== SM 18:2;O2/20:1 ==

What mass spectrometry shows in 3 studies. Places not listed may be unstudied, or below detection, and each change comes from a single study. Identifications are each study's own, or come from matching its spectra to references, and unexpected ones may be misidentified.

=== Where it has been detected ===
* superior frontal grey matter (Homo sapiens); 1 study
* superior frontal white matter (Homo sapiens); 1 study
* superior parietal grey matter (Homo sapiens); 1 study
* superior parietal white matter (Homo sapiens); 1 study
* blood plasma (Homo sapiens); 1 study
* blood plasma (Mus musculus); 1 study

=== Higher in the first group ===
* high-fat diet for 10 weeks vs chow diet, both in adult mice [blood plasma of male C57BL/6 mice]: 8.8-fold (n=10)